== Oryza sativa Os12g0624000 – 5-methyltetrahydropteroyltriglutamate--homocysteine methyltransferase 2 ==

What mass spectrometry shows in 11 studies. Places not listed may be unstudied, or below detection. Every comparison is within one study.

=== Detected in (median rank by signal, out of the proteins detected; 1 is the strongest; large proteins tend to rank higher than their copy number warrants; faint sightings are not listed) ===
* shoot [#3 of 4300 (1 study)]
* shoot (Oryza sativa with Rhizoctonia solani) [#3 of 4300 (1 study)]
* anther [#64 of 1700 (1 study)]
* leaf [#190 of 4500 (6 studies, 79 to 2500)]
* seedling [#260 of 4200 (1 study)]
* leaf (Oryza sativa with Schizotetranychus oryzae) [#140 of 510 (1 study)]
* seed [#780 of 6000 (1 study)]
* leaf (Oryza sativa with Magnaporthe oryzae) [#910 of 2300 (1 study)]
* cultured cells [#1200 of 1900 (1 study)]

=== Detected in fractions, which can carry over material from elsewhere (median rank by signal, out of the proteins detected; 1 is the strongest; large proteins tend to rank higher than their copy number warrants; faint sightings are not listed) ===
* leaf sheath, plasma membrane [#83 of 1900 (1 study)]
* shoot, extracellular vesicles [#120 of 3900 (1 study)]
* shoot, extracellular vesicles (Oryza sativa with Rhizoctonia solani) [#150 of 3300 (1 study)]

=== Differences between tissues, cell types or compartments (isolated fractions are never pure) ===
* Oryza sativa; seed vs leaf: 2.4-fold lower (n=3)